**Sus scrofa RAE1 – mRNA export factor [A5GFN6]**

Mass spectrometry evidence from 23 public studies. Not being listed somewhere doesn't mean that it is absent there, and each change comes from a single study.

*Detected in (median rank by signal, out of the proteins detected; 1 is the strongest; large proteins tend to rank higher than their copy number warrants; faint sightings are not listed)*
* granulosa cells	rank 1200 of 3700 (2 studies, 400 to 1900)
* sperm	rank 800 of 1700 (1 study)
* jejunum	rank 1300 of 3500 (1 study)
* peripheral blood mononuclear cells	rank 1200 of 2800 (1 study)
* IPEC-J2 cells	rank 1000 of 2000 (1 study)
* pancreatic ductal organoids	rank 2100 of 8300 (1 study)
* sperm	rank 930 of 1500 (2 studies, 780 to 1100)
* ileum	rank 1400 of 3300 (1 study)
* longissimus dorsi muscle	rank 2000 of 5100 (1 study)
* pancreas	rank 2300 of 6500 (2 studies, 1800 to 2800)
* IPEC-J2 cells (Sus scrofa with Salmonella enterica)	rank 1300 of 2100 (1 study)
* lung	rank 2300 of 6100 (1 study)
* cecum	rank 1800 of 3500 (1 study)
* skeletal muscle	rank 1700 of 3000 (1 study)
* WSL cells	rank 1800 of 3300 (2 studies, 1500 to 2100)
* airway leukocytes	rank 1500 of 2400 (1 study)
* proximal colon	rank 2000 of 3500 (1 study)
* left ventricle	rank 2400 of 5000 (1 study)
* right ventricle	rank 2500 of 5000 (1 study)
* left atrium	rank 2500 of 5200 (1 study)
* adenohypophysis	rank 1800 of 2600 (1 study)
* right atrium	rank 2600 of 5200 (1 study)
* distal colon	rank 2200 of 3200 (1 study)
* liver	rank 2900 of 5600 (1 study)
* cerebral cortex	rank 2800 of 4600 (1 study)
* lung	rank 3200 of 4600 (1 study)
* endometrium	rank 3500 of 5100 (1 study)

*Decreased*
* 6 months vs 0 months old, large-body Lijiang pigs — longissimus dorsi muscle of large-body Lijiang pigs — 2.3-fold (n=3)
* 6 months vs 0 months old, small-body Lijiang pigs — longissimus dorsi muscle of small-body Lijiang pigs — 1.7-fold (n=3)